**Linolenoyl ethanolamide**

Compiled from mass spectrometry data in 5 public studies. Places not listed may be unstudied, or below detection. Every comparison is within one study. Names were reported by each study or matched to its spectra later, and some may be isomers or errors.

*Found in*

  edible part (Glycine max) — 1 study
  cecum (Mus musculus with Escherichia coli) — 1 study
  cecum (Mus musculus) — 1 study
  cecal contents (Mus musculus) — 1 study
  stomach contents (Mus musculus) — 1 study
  proximal small intestine contents (Mus musculus) — 1 study
  mid small intestine contents (Mus musculus) — 1 study
  distal small intestine contents (Mus musculus) — 1 study
  edible part (Ocimum basilicum) — 1 study
  edible part (Phaseolus vulgaris) — 1 study
  edible part (Spinacia oleracea) — 1 study
  feces (microbial community with Homo sapiens) — 1 study

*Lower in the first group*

  restraint stress (collected immediately) vs naive — caecal contents of adult male conventional C57BL/6J mice — 1.9× (n=7)
  restraint stress (collected 45 min later) vs naive — caecal contents of adult male conventional C57BL/6J mice — 2.2× (n=7)
  week 2 vs week 1 after diagnosis — stool of people with primary Clostridioides difficile infection — 1.9× (n=46)
  week 4 vs week 1 after diagnosis — stool of people with primary Clostridioides difficile infection — 1.9× (n=36)